Cavia porcellus SERPINB1 (SERPIN domain-containing protein)

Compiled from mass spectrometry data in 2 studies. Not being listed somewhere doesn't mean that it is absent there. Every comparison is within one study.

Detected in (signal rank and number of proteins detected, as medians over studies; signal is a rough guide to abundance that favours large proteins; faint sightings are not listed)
* choroid; no. 600 of 6700 (1 study)
* sclera; no. 790 of 6100 (1 study)
* cochlea; no. 570 of 1300 (1 study)
* retina; no. 4200 of 6600 (1 study)